**clp, ATP-dependent Clp protease proteolytic subunit in Gluconacetobacter diazotrophicus**

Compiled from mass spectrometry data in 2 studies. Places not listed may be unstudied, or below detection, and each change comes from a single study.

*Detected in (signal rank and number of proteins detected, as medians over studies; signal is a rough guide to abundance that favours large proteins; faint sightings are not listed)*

• cultured cells [#100 of 690 (1 study)]

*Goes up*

• 2.5 mM CoCl2 vs untreated — Gluconacetobacter diazotrophicus PAL5 cells grown to exponential phase — 1.6x (n=3)
• 3.5 mM zinc chloride (12 h) vs untreated — Gluconacetobacter diazotrophicus PAL5 cell cultures — 2.6x (n=3)